== Citrate transport protein (Slc25a1), Mesocricetus auratus ==

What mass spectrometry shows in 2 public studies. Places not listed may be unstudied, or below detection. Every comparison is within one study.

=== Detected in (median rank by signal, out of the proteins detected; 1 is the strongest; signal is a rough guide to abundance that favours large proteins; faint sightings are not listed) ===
- BHK-21 cells: rank 1400 of 7000 (1 study)
- inferior colliculus: rank 1600 of 5000 (1 study)

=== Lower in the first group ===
- hamster BHK-21 fibroblast cells; 4 °C cold exposure vs 37 °C: 1.5-fold (n=4)